Title: Second sequential-extraction fraction of mouse Ba/F3 cells expressing FLT3-ITD in the juxtamembrane domain, untreated (1 to 282 of 5647)

These are mouse Ba/F3 pro-B cells whose growth depends on a FLT3 receptor carrying an internal tandem duplication in its juxtamembrane domain, a variant that is sensitive to the kinase inhibitor midostaurin. After cytosol had been released with digitonin, the washed cells were extracted with a moderate-salt buffer to give this second of six sequential fractions. Earlier work with this protocol found that it releases mostly soluble nuclear proteins.

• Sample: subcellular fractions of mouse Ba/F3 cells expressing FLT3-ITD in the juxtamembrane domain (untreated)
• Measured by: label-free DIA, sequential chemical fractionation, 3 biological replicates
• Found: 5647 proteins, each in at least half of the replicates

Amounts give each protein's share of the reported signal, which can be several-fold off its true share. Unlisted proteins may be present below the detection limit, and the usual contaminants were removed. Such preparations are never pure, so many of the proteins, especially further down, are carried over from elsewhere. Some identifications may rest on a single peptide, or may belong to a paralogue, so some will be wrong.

Eef1a1 (Elongation factor 1-alpha 1): 2.1%, known location: cytoplasm and nucleus; Npm1 (Nucleophosmin): 1.9%, known location: nucleus and nucleolus; Hmgb2 (High mobility group protein B2): 1.6%, known location: nucleus and chromosome; Hnrnpk (Heterogeneous nuclear ribonucleoprotein K): 1.4%, known location: cytoplasm and nucleus; Rcc2 (Protein RCC2): 1.4%, known location: nucleus and nucleolus; Hnrnpa2b1 (Heterogeneous nuclear ribonucleoproteins A2/B1): 1.2%, known location: nucleus and nucleoplasm; Hspa8 (Heat shock cognate 71 kDa protein): 1.1%, known location: cytoplasm and melanosome; Hnrnpa1 (Heterogeneous nuclear ribonucleoprotein A1): 1%, known location: nucleus and cytoplasm; Ncl (Nucleolin): 1%, known location: nucleus and nucleolus; Sfpq (Splicing factor, proline- and glutamine-rich): 0.91%, known location: nucleus and cytoplasm; Hmgb1 (High mobility group protein B1): 0.67%, known location: nucleus and cytoplasm.
Fubp1 (Far upstream element-binding protein 1): 0.66%, known location: nucleus; Ppia (Peptidyl-prolyl cis-trans isomerase A): 0.65%, known location: cytoplasm and secreted; Nono (Non-POU domain-containing octamer-binding protein): 0.64%, known location: nucleus and nucleolus; Srsf2 (Serine/arginine-rich splicing factor 2): 0.63%, known location: nucleus and nucleoplasm; Fus (RNA-binding protein FUS): 0.59%, known location: nucleus; Hnrnpab (Heterogeneous nuclear ribonucleoprotein A/B): 0.5%, known location: nucleus and cytoplasm; Khsrp (Far upstream element-binding protein 2): 0.5%, known location: nucleus and cytoplasm; Snrpd2 (Small nuclear ribonucleoprotein Sm D2): 0.49%, known location: cytoplasm and cytosol; Ewsr1 (RNA-binding protein EWS): 0.46%, known location: nucleus and cytoplasm; Eef1g (Elongation factor 1-gamma): 0.45%; Tagln2 (Transgelin-2): 0.45%.
U2af2 (Splicing factor U2AF 65 kDa subunit): 0.45%, known location: nucleus; Hsp90ab1 (Heat shock protein HSP 90-beta): 0.43%, known location: cytoplasm and melanosome; Rbm3 (RNA-binding protein 3): 0.39%, known location: nucleus and cytoplasm; Ptbp1 (Polypyrimidine tract-binding protein 1): 0.38%, known location: nucleus; Dek (Protein DEK): 0.38%, known location: nucleus; Eif5a (Eukaryotic translation initiation factor 5A-1): 0.36%, known location: cytoplasm and nucleus; Snrpd3 (Small nuclear ribonucleoprotein Sm D3): 0.36%, known location: cytoplasm and cytosol; Hnrnpd (Heterogeneous nuclear ribonucleoprotein D0): 0.35%, known location: nucleus and cytoplasm; Anp32b (Acidic leucine-rich nuclear phosphoprotein 32 family member B): 0.34%, known location: nucleus; Pcbp1 (Poly(rC)-binding protein 1): 0.33%, known location: nucleus and cytoplasm; Sub1 (Activated RNA polymerase II transcriptional coactivator p15): 0.33%, known location: nucleus.
Eef1d (Elongation factor 1-delta): 0.32%, known location: nucleus; Apex1 (DNA repair nuclease/redox regulator APEX1): 0.32%, known location: nucleus and nucleolus; Snrnp70 (U1 small nuclear ribonucleoprotein 70 kDa): 0.3%, known location: nucleus and nucleoplasm; Snrpg (Small nuclear ribonucleoprotein G): 0.3%, known location: cytoplasm and cytosol; Rpsa (Small ribosomal subunit protein uS2): 0.29%, known location: cell membrane and cytoplasm; Nolc1 (Nucleolar and coiled-body phosphoprotein 1): 0.29%, known location: nucleus and nucleolus; Pkm (Pyruvate kinase PKM): 0.28%, known location: cytoplasm and nucleus; Hnrnpm (Heterogeneous nuclear ribonucleoprotein M): 0.28%, known location: nucleus; Hnrnpf (Heterogeneous nuclear ribonucleoprotein F): 0.28%, known location: nucleus and nucleoplasm; Vcp (Transitional endoplasmic reticulum ATPase): 0.27%, known location: cytoplasm and cytosol; Top2a (DNA topoisomerase 2-alpha): 0.27%, known location: cytoplasm and nucleus.
Aldoa (Fructose-bisphosphate aldolase A): 0.27%, known location: cytoplasm and myofibril; Pfn1 (Profilin-1): 0.27%, known location: cytoplasm and cytoskeleton; Rbm39 (RNA-binding protein 39): 0.27%, known location: nucleus; Ddx39a (ATP-dependent RNA helicase DDX39A): 0.27%, known location: nucleus and cytoplasm; Sarnp (SAP domain-containing ribonucleoprotein): 0.26%, known location: nucleus; Bub3 (Mitotic checkpoint protein BUB3): 0.26%, known location: nucleus and chromosome; Puf60 (Poly(U)-binding-splicing factor PUF60): 0.26%, known location: nucleus; Sf1 (Splicing factor 1): 0.26%, known location: nucleus; Nudt21 (Cleavage and polyadenylation specificity factor subunit 5): 0.26%, known location: nucleus and cytoplasm; Tmpo: 0.25%; Naca: 0.25%.
Pgk1 (Phosphoglycerate kinase 1): 0.24%, known location: cytoplasm and cytosol; Npm3 (Nucleoplasmin-3): 0.24%, known location: nucleus and nucleolus; Gcn1 (Stalled ribosome sensor GCN1): 0.24%, known location: cytoplasm; Cnbp (CCHC-type zinc finger nucleic acid binding protein): 0.24%, known location: nucleus and cytoplasm; Sf3b3 (Splicing factor 3B subunit 3): 0.24%, known location: nucleus; Fermt3 (Fermitin family homolog 3): 0.24%, known location: cell projection and podosome; Srsf11: 0.24%; Cpsf6 (Cleavage and polyadenylation specificity factor subunit 6): 0.24%, known location: nucleus and nucleoplasm; Mif (Macrophage migration inhibitory factor): 0.23%, known location: secreted and cytoplasm; Lmf1 (Lipase maturation factor 1): 0.23%, known location: endoplasmic reticulum; Rpl7a (Large ribosomal subunit protein eL8): 0.23%, known location: cytoplasm.
Ddx39b (Spliceosome RNA helicase Ddx39b): 0.23%, known location: nucleus and cytoplasm; Hmgb3 (High mobility group protein B3): 0.23%, known location: nucleus and chromosome; Khdrbs1 (KH domain-containing, RNA-binding, signal transduction-associated protein 1): 0.23%, known location: nucleus and cytoplasm; Srsf1 (Serine/arginine-rich splicing factor 1): 0.22%, known location: cytoplasm and nucleus; Trim28 (Transcription intermediary factor 1-beta): 0.22%, known location: nucleus; Hnrnpu (Heterogeneous nuclear ribonucleoprotein U): 0.22%, known location: nucleus and chromosome; Api5 (Apoptosis inhibitor 5): 0.21%, known location: nucleus and cytoplasm; Rpl14 (Large ribosomal subunit protein eL14): 0.21%, known location: cytoplasm; Sf3b1 (Splicing factor 3B subunit 1): 0.21%, known location: nucleus; Dazap1 (DAZ-associated protein 1): 0.21%, known location: cytoplasm and nucleus; Calr (Calreticulin): 0.21%, known location: endoplasmic reticulum and cytoplasm.
Rpl18 (Large ribosomal subunit protein eL18): 0.21%, known location: cytoplasm and cytosol; Hnrnpa0 (Heterogeneous nuclear ribonucleoprotein A0): 0.2%, known location: nucleus; Rplp2 (Large ribosomal subunit protein P2): 0.2%; Sep-09: 0.2%; Srsf7 (Serine/arginine-rich splicing factor 7): 0.2%, known location: nucleus and cytoplasm; Ddx5 (Probable ATP-dependent RNA helicase DDX5): 0.2%, known location: nucleus and nucleolus; Pa2g4 (Proliferation-associated protein 2G4): 0.2%, known location: cytoplasm and nucleus; Prpf19 (Pre-mRNA-processing factor 19): 0.19%, known location: nucleus and nucleoplasm; Eif4a1 (Eukaryotic initiation factor 4A-I): 0.19%, known location: cytoplasm and perinuclear region; Tardbp (TAR DNA-binding protein 43): 0.19%, known location: nucleus and cytoplasm; Rpl27a (Large ribosomal subunit protein uL15): 0.19%, known location: cytoplasm.
Pcbp2 (Poly(rC)-binding protein 2): 0.19%, known location: nucleus and cytoplasm; Tubb5 (Tubulin beta-5 chain): 0.19%, known location: cytoplasm and cytoskeleton; Arcn1 (Coatomer subunit delta): 0.19%, known location: cytoplasm and Golgi; Rps3 (Small ribosomal subunit protein uS3): 0.18%, known location: cytoplasm and nucleus; Ppib (Peptidyl-prolyl cis-trans isomerase B): 0.18%, known location: endoplasmic reticulum and melanosome; Znf706 (Zinc finger protein 706): 0.18%, known location: cytoplasm and nucleus; Fen1 (Flap endonuclease 1): 0.18%, known location: nucleus and nucleolus; Pdia3 (Protein disulfide-isomerase A3): 0.18%, known location: endoplasmic reticulum and melanosome; Set (Protein SET): 0.18%, known location: cytoplasm and cytosol; Snrpe (Small nuclear ribonucleoprotein E): 0.17%, known location: cytoplasm and cytosol; Hsp90aa1 (Heat shock protein HSP 90-alpha): 0.17%, known location: nucleus and cytoplasm.
Hcfc1 (Host cell factor 1): 0.17%, known location: nucleus and cytoplasm; Anxa2 (Annexin A2): 0.17%, known location: secreted and extracellular space; Hnrnph1 (Heterogeneous nuclear ribonucleoprotein H): 0.17%, known location: nucleus and nucleoplasm; Sep-07: 0.17%; Rps28 (Small ribosomal subunit protein eS28): 0.17%, known location: cytoplasm and cytosol; Plec (Plectin): 0.17%, known location: cytoplasm and cytoskeleton; Lgals1 (Galectin-1): 0.17%, known location: secreted and extracellular space; Hspe1 (10 kDa heat shock protein, mitochondrial): 0.17%, known location: mitochondrion; Ywhae (14-3-3 protein epsilon): 0.17%, known location: nucleus and cytoplasm; Snrpa1 (U2 small nuclear ribonucleoprotein A'): 0.17%, known location: nucleus; Copa (Coatomer subunit alpha): 0.16%, known location: cytoplasm and Golgi.
Ywhaz (14-3-3 protein zeta/delta): 0.16%, known location: cytoplasm and melanosome; Pcna (Proliferating cell nuclear antigen): 0.16%, known location: nucleus; Sf3b2 (Splicing factor 3B subunit 2): 0.16%, known location: nucleus; P4hb (Protein disulfide-isomerase): 0.16%, known location: endoplasmic reticulum and melanosome; Srrm2 (Serine/arginine repetitive matrix protein 2): 0.16%, known location: nucleus; Snd1 (Staphylococcal nuclease domain-containing protein 1): 0.16%, known location: cytoplasm and nucleus; Rps13 (Small ribosomal subunit protein uS15): 0.16%, known location: cytoplasm and nucleus; Snrpc (U1 small nuclear ribonucleoprotein C): 0.16%, known location: nucleus; Mcts1 (Malignant T-cell-amplified sequence 1): 0.16%, known location: cytoplasm; Rps14 (Small ribosomal subunit protein uS11): 0.16%, known location: cytoplasm and nucleus; Pspc1 (Paraspeckle component 1): 0.16%, known location: nucleus and nucleolus.
Rpl4 (Large ribosomal subunit protein uL4): 0.16%, known location: cytoplasm; Rpl13 (Large ribosomal subunit protein eL13): 0.16%, known location: cytoplasm; Rps6 (Small ribosomal subunit protein eS6): 0.16%, known location: cytoplasm and nucleus; Rps25 (Small ribosomal subunit protein eS25): 0.16%, known location: cytoplasm; Rpl12 (Large ribosomal subunit protein uL11): 0.15%, known location: cytoplasm; Hnrnpc (Heterogeneous nuclear ribonucleoproteins C1/C2): 0.15%, known location: nucleus; Rps8 (Small ribosomal subunit protein eS8): 0.15%, known location: cytoplasm and membrane; Parp1 (Poly [ADP-ribose] polymerase 1): 0.15%, known location: chromosome and nucleus; Tpt1 (Translationally-controlled tumor protein): 0.15%, known location: cytoplasm; Ldha (L-lactate dehydrogenase A chain): 0.15%, known location: cytoplasm; Copb1 (Coatomer subunit beta): 0.15%, known location: cytoplasm and Golgi.
Hsp90b1 (Endoplasmin): 0.15%, known location: endoplasmic reticulum and sarcoplasmic reticulum lumen; Rack1 (Small ribosomal subunit protein RACK1): 0.15%, known location: cell membrane and cytoplasm; S100a9 (Protein S100-A9): 0.15%, known location: secreted and cytoplasm; Arpc4 (Actin-related protein 2/3 complex subunit 4): 0.15%, known location: cytoplasm and cytoskeleton; Smchd1 (Structural maintenance of chromosomes flexible hinge domain-containing protein 1): 0.15%, known location: chromosome; U2af1 (Splicing factor U2AF 35 kDa subunit): 0.14%, known location: nucleus; Hspa5 (Endoplasmic reticulum chaperone BiP): 0.14%, known location: endoplasmic reticulum and melanosome; Psip1 (PC4 and SFRS1-interacting protein): 0.14%, known location: nucleus; Ubtf (Nucleolar transcription factor 1): 0.14%, known location: nucleus and nucleolus; Rps9 (Small ribosomal subunit protein uS4): 0.13%, known location: cytoplasm and nucleus; Hk1 (Hexokinase-1): 0.13%, known location: mitochondrion and cytoplasm.
Rps3a (Small ribosomal subunit protein eS1): 0.13%, known location: cytoplasm and nucleus; Coro1a (Coronin-1A): 0.13%, known location: cytoplasm and cytoskeleton; Copz1 (Coatomer subunit zeta-1): 0.13%, known location: cytoplasm and Golgi; Cfl1 (Cofilin-1): 0.13%, known location: nucleus and cytoplasm; Snrpf (Small nuclear ribonucleoprotein F): 0.13%, known location: cytoplasm and cytosol; Hnrnpl (Heterogeneous nuclear ribonucleoprotein L): 0.13%, known location: nucleus and nucleoplasm; Rbbp4 (Histone-binding protein RBBP4): 0.13%, known location: nucleus and chromosome; Tcea1 (Transcription elongation factor A protein 1): 0.13%, known location: nucleus; Syncrip (Heterogeneous nuclear ribonucleoprotein Q): 0.13%, known location: nucleus and nucleoplasm; Eif2s1 (Eukaryotic translation initiation factor 2 subunit 1): 0.13%, known location: cytoplasm and stress granule; Actr3 (Actin-related protein 3): 0.13%, known location: cytoplasm and cytoskeleton.
Rpl26 (Large ribosomal subunit protein uL24): 0.12%, known location: cytoplasm; Ube2i (SUMO-conjugating enzyme UBC9): 0.12%, known location: nucleus and cytoplasm; Rpl27 (Large ribosomal subunit protein eL27): 0.12%, known location: cytoplasm and cytosol; Cope (Coatomer subunit epsilon): 0.12%, known location: cytoplasm and Golgi; Ptges3 (Prostaglandin E synthase 3): 0.12%, known location: cytoplasm; Rps15a (Small ribosomal subunit protein uS8): 0.12%, known location: cytoplasm and nucleus; Pgam1 (Phosphoglycerate mutase 1): 0.12%; Arpc5 (Actin-related protein 2/3 complex subunit 5): 0.12%, known location: cytoplasm and cytoskeleton; Ddx42 (ATP-dependent RNA helicase DDX42): 0.12%, known location: cytoplasm and nucleus; Cacybp (Calcyclin-binding protein): 0.12%, known location: nucleus and cytoplasm; Rbpj (Recombining binding protein suppressor of hairless): 0.12%, known location: nucleus and cytoplasm.
Actr2 (Actin-related protein 2): 0.12%, known location: cytoplasm and cytoskeleton; Vat1 (Synaptic vesicle membrane protein VAT-1 homolog): 0.12%, known location: cytoplasm and mitochondrion; Srsf3 (Serine/arginine-rich splicing factor 3): 0.12%, known location: nucleus and cytoplasm; Snrpa (U1 small nuclear ribonucleoprotein A): 0.12%, known location: nucleus; Fkbp3 (Peptidyl-prolyl cis-trans isomerase FKBP3): 0.12%, known location: nucleus; Prdx1 (Peroxiredoxin-1): 0.11%, known location: cytoplasm; Hdgf (Hepatoma-derived growth factor): 0.11%, known location: nucleus and cytoplasm; Vrk1 (Serine/threonine-protein kinase VRK1): 0.11%, known location: nucleus and cytoplasm; Ssrp1 (FACT complex subunit SSRP1): 0.11%, known location: nucleus and chromosome; Rps19 (Small ribosomal subunit protein eS19): 0.11%, known location: cytoplasm and nucleus; Rpl6 (Large ribosomal subunit protein eL6): 0.11%, known location: cytoplasm and cytosol.
Msn (Moesin): 0.11%, known location: cell membrane and cytoplasm; Pdia6 (Protein disulfide-isomerase A6): 0.11%, known location: endoplasmic reticulum and cell membrane; Rpl23 (Large ribosomal subunit protein uL14): 0.11%, known location: cytoplasm; Cpsf7 (Cleavage and polyadenylation specificity factor subunit 7): 0.11%, known location: nucleus and cytoplasm; Dnmt1 (DNA (cytosine-5)-methyltransferase 1): 0.11%, known location: nucleus and cytoplasm; Rpl5 (Large ribosomal subunit protein uL18): 0.11%, known location: cytoplasm and nucleus; Rplp0 (Large ribosomal subunit protein uL10): 0.1%, known location: nucleus and cytoplasm; Ufm1 (Ubiquitin-fold modifier 1): 0.1%, known location: nucleus and cytoplasm; Ddx46 (Probable ATP-dependent RNA helicase DDX46): 0.1%, known location: nucleus and cajal body; Copb2 (Coatomer subunit beta'): 0.1%, known location: cytoplasm and cytosol; Rps20 (Small ribosomal subunit protein uS10): 0.1%, known location: cytoplasm.
Mdh2 (Malate dehydrogenase, mitochondrial): 0.1%, known location: mitochondrion; Ptpn6 (Tyrosine-protein phosphatase non-receptor type 6): 0.1%, known location: cytoplasm and nucleus; Rpl30 (Large ribosomal subunit protein eL30): 0.1%, known location: cytoplasm; Cand1 (Cullin-associated NEDD8-dissociated protein 1): 0.1%, known location: cytoplasm and nucleus; Eef1b (Elongation factor 1-beta): 0.1%; Sep-06: 0.1%; Gzmb (Granzyme B(G,H)): 0.1%, known location: secreted and cytolytic granule; Hdlbp (Vigilin): 0.1%, known location: cytoplasm and nucleus; Mthfd1 (C-1-tetrahydrofolate synthase, cytoplasmic): 0.1%, known location: cytoplasm; Tpi1 (Triosephosphate isomerase): 0.1%, known location: cytoplasm; Srrt (Serrate RNA effector molecule homolog): 0.099%, known location: nucleus and nucleoplasm.
Rpl7 (Large ribosomal subunit protein uL30): 0.099%, known location: cytoplasm; Eno1 (Alpha-enolase): 0.098%, known location: cytoplasm and cell membrane; Dars: 0.098%; Ssb (Lupus La protein homolog): 0.098%, known location: nucleus; Cdk1 (Cyclin-dependent kinase 1): 0.098%, known location: nucleus and cytoplasm; Ckap5 (Cytoskeleton-associated protein 5): 0.097%, known location: cytoplasm and cytoskeleton; Stip1 (Stress-induced-phosphoprotein 1): 0.097%, known location: cytoplasm and nucleus; Sf3b6 (Splicing factor 3B subunit 6): 0.097%, known location: nucleus; Pds5a (Sister chromatid cohesion protein PDS5 homolog A): 0.096%, known location: nucleus; Map3k19 (Mitogen-activated protein kinase kinase kinase 19): 0.096%; Snu13 (NHP2-like protein 1): 0.096%, known location: nucleus and nucleolus.
Hmgn5 (High mobility group nucleosome-binding domain-containing protein 5): 0.095%, known location: nucleus; Cct8 (T-complex protein 1 subunit theta): 0.092%, known location: cytoplasm and cytoskeleton; Tcerg1 (Transcription elongation regulator 1): 0.091%, known location: nucleus; Rpl31 (Large ribosomal subunit protein eL31): 0.091%, known location: cytoplasm; Snrpd1 (Small nuclear ribonucleoprotein Sm D1): 0.09%, known location: cytoplasm and cytosol; Abcf1 (ATP-binding cassette sub-family F member 1): 0.089%, known location: cytoplasm and nucleus; Sf3a1 (Splicing factor 3A subunit 1): 0.089%, known location: nucleus; Smc3 (Structural maintenance of chromosomes protein 3): 0.089%, known location: nucleus and chromosome; Prdx4 (Peroxiredoxin-4): 0.089%, known location: cytoplasm and endoplasmic reticulum; Rps11 (Small ribosomal subunit protein uS17): 0.089%, known location: cytoplasm and nucleus; Smc2 (Structural maintenance of chromosomes protein 2): 0.088%, known location: nucleus and cytoplasm.
Rpl17 (Large ribosomal subunit protein uL22): 0.087%, known location: cytoplasm; Manf (Mesencephalic astrocyte-derived neurotrophic factor): 0.087%, known location: secreted and endoplasmic reticulum; Txn (Thioredoxin): 0.087%, known location: nucleus and cytoplasm; Drap1 (Dr1-associated corepressor): 0.086%, known location: nucleus; Eif4h (Eukaryotic translation initiation factor 4H): 0.084%, known location: cytoplasm and perinuclear region; Rpl10a (Large ribosomal subunit protein uL1): 0.084%, known location: cytoplasm; Cbx3 (Chromobox protein homolog 3): 0.084%, known location: nucleus; Eif2s3x (Eukaryotic translation initiation factor 2 subunit 3, X-linked): 0.083%, known location: cytoplasm and cytosol; Sep-11: 0.083%; Snrpb2 (U2 small nuclear ribonucleoprotein B''): 0.083%, known location: nucleus; Sf3a3 (Splicing factor 3A subunit 3): 0.083%, known location: nucleus.
Rpl36 (Large ribosomal subunit protein eL36): 0.083%, known location: cytoplasm and cytosol; Rps16 (Small ribosomal subunit protein uS9): 0.082%, known location: cytoplasm and nucleus; Tcof1 (Treacle protein): 0.082%, known location: nucleus and nucleolus; Anp32a (Acidic leucine-rich nuclear phosphoprotein 32 family member A): 0.081%, known location: nucleus and cytoplasm; Ezr (Ezrin): 0.081%, known location: apical cell membrane and cell projection; Tra2b (Transformer-2 protein homolog beta): 0.081%, known location: nucleus; Rps2 (Small ribosomal subunit protein uS5): 0.081%, known location: cytoplasm and nucleus; Eef2 (Elongation factor 2): 0.081%, known location: cytoplasm and nucleus; Rpl21 (Large ribosomal subunit protein eL21): 0.081%, known location: cytoplasm and cytosol; Rdx (Radixin): 0.08%, known location: cell membrane and cytoplasm; Chd4 (Chromodomain-helicase-DNA-binding protein 4): 0.08%, known location: nucleus and cytoplasm.
Alyref (THO complex subunit 4): 0.08%, known location: nucleus and cytoplasm; Rpl22 (Large ribosomal subunit protein eL22): 0.08%, known location: cytoplasm; Eif2s2 (Eukaryotic translation initiation factor 2 subunit 2): 0.079%, known location: cytoplasm and cytosol; Cltc (Clathrin heavy chain 1): 0.079%, known location: cytoplasmic vesicle membrane and membrane; Rpl38 (Large ribosomal subunit protein eL38): 0.079%, known location: cytoplasm; Rtcb (RNA-splicing ligase RtcB homolog): 0.078%, known location: nucleus and cytoplasm; Ddx17 (Probable ATP-dependent RNA helicase DDX17): 0.078%, known location: nucleus and nucleolus; Arpc3 (Actin-related protein 2/3 complex subunit 3): 0.078%, known location: cytoplasm and cytoskeleton; Srp14 (Signal recognition particle 14 kDa protein): 0.078%, known location: cytoplasm; Ddx1 (ATP-dependent RNA helicase DDX1): 0.078%, known location: nucleus and cytoplasm; Rpl8 (Large ribosomal subunit protein uL2): 0.077%, known location: cytoplasm.
Smc1a (Structural maintenance of chromosomes protein 1A): 0.076%, known location: nucleus and chromosome; Ruvbl1 (RuvB-like 1): 0.076%, known location: nucleus and nucleoplasm; Mta2 (Metastasis-associated protein MTA2): 0.076%, known location: nucleus; Ywhag (14-3-3 protein gamma): 0.076%, known location: cytoplasm and cytosol; Rps5 (Small ribosomal subunit protein uS7): 0.075%, known location: cytoplasm and nucleus; Tma7 (Translation machinery-associated protein 7): 0.075%; Capza1 (F-actin-capping protein subunit alpha-1): 0.075%, known location: cytoplasm and cytoskeleton; Rps17 (Small ribosomal subunit protein eS17): 0.073%, known location: cytoplasm and nucleus; Gtf2i (General transcription factor II-I): 0.073%, known location: cytoplasm and nucleus; Arpc2 (Actin-related protein 2/3 complex subunit 2): 0.072%, known location: cytoplasm and cytoskeleton; St13 (Hsc70-interacting protein): 0.072%, known location: cytoplasm.
Luc7l3 (Luc7-like protein 3): 0.072%, known location: nucleus; Ybx1 (Y-box-binding protein 1): 0.072%, known location: cytoplasm and nucleus; Rps26 (Small ribosomal subunit protein eS26): 0.072%, known location: cytoplasm and cytosol; Mrto4 (mRNA turnover protein 4 homolog): 0.071%, known location: nucleus and nucleolus; Cstf2 (Cleavage stimulation factor subunit 2): 0.071%, known location: nucleus; Vars: 0.071%; Ruvbl2 (RuvB-like 2): 0.071%, known location: nucleus and nucleoplasm; Lcp1 (Plastin-2): 0.07%, known location: cytoplasm and cytoskeleton; Yy1 (Transcriptional repressor protein YY1): 0.069%, known location: nucleus and cytoplasm; Padi4 (Protein-arginine deiminase type-4): 0.069%, known location: cytoplasm and nucleus; Rpl19 (Large ribosomal subunit protein eL19): 0.069%, known location: cytoplasm.
Copg1 (Coatomer subunit gamma-1): 0.069%, known location: cytoplasm and cytosol; Brwd1 (Bromodomain and WD repeat-containing protein 1): 0.068%, known location: cytoplasm and nucleus; Rps21 (Small ribosomal subunit protein eS21): 0.068%, known location: cytoplasm and cytosol; Eif4b (Eukaryotic translation initiation factor 4B): 0.068%; Arpc1b (Actin-related protein 2/3 complex subunit 1B): 0.067%, known location: cytoplasm and cytoskeleton; Dnajc8 (DnaJ homolog subfamily C member 8): 0.067%, known location: nucleus; Nsun2 (RNA cytosine C(5)-methyltransferase NSUN2): 0.067%, known location: nucleus and nucleolus.

Nucleophosmin, HMGB1 and HMGB2, nucleolin and many RNA-binding and splicing proteins (hnRNP K, A1 and A2/B1, Sfpq, Nono, Srsf2, U2af2, Fus, Ewsr1) dominate, which points to nucleoplasmic and RNA-processing material. Elongation factor 1-alpha heads the list and glycolytic enzymes are still present, so some cytoplasmic protein carries over into this crude fraction.